Pseudomonas aeruginosa Aspartyl/glutamyl-tRNA(Asn/Gln) amidotransferase subunit B (gatB)

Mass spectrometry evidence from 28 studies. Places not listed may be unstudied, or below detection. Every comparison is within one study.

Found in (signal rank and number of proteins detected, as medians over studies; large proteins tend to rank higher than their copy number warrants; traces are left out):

* cultured cells [#300 of 2500 (22 studies, middle half 220 to 480)]
* cultured cells (Pseudomonas aeruginosa with Pseudomonas phage WCHPA-P1) [#350 of 3400 (1 study)]
* cultured cells (Pseudomonas aeruginosa with Pseudomonas phage phiKZ) [#380 of 3000 (2 studies, 190 to 580)]
* pellicle biofilm [#400 of 1800 (1 study)]
* intracellular in epithelial cells (Pseudomonas aeruginosa with Homo sapiens) [#640 of 4200 (1 study)]

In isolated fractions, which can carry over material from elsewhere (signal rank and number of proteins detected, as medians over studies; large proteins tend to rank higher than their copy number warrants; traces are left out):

* cultured cells, cell surface [#72 of 930 (1 study)]
* cultured cells, culture medium [#130 of 590 (1 study)]
* cultured cells, soluble fraction [#310 of 2200 (1 study)]
* cultured cells, membranes [#550 of 3600 (1 study)]

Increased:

* Pseudomonas aeruginosa UCBPP-PA14 cells in MOPS minimal medium; nutrient-replete growth vs 48 h nitrogen starvation: 1.6× (n=4)

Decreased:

* Pseudomonas aeruginosa clinical isolate LESB58 grown in cation-adjusted Mueller-Hinton broth; carbenicillin (4 h) vs untreated 4 h control: 1.7× (n=4)